## protein FAM162A (NP_001230502.1), Sus scrofa

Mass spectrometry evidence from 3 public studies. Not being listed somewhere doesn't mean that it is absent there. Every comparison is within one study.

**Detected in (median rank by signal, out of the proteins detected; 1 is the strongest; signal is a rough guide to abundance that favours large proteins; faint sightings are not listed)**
heart [no. 520 of 1300 (2 studies, 440 to 610)]
skeletal muscle (thigh) [no. 630 of 1700 (1 study)]
skeletal muscle (upper arm) [no. 670 of 1600 (1 study)]
skeletal muscle [no. 950 of 1800 (2 studies, 670 to 1200)]
muscle satellite cells [no. 1600 of 2700 (1 study)]

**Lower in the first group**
DMD exon 52 deletion vs wild type, younger than 1 week — skeletal muscle of domestic pigs — 2.6-fold (n=4)